Superoxide dismutase [Cu-Zn] 2 (SODCC.1), Zea mays [P11428]

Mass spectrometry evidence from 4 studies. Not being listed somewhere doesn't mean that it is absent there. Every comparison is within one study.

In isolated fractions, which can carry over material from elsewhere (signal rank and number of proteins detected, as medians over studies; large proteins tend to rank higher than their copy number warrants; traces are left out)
• root, soluble fraction — rank 43 of 1100 (1 study)
• leaf, depleted of abundant proteins — rank 150 of 2100 (1 study)
• root apoplast, apoplastic fluid — rank 160 of 1200 (1 study)

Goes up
• drought (10 days) vs well-watered, in inbred B73 [RuBisCO-depleted leaf extracts of maize inbred B73]: 2.2x (n=3)

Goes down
• live vs autoclaved Andropogon inoculum, both under ambient moisture [roots of greenhouse-grown maize plants inoculated with Andropogon virginicus soil rhizobiota]: 4.5x (n=3)